**hook3 (Protein Hook homolog 3) in Danio rerio**

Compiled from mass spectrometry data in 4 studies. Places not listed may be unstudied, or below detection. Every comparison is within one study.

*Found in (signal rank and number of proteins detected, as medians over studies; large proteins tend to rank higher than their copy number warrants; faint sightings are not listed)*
embryo	no. 2500 of 7700 (1 study)
sperm	no. 2100 of 4700 (1 study)
ventricle	no. 2700 of 5000 (1 study)
atrium	no. 2900 of 5300 (1 study)
liver	no. 3600 of 5200 (1 study)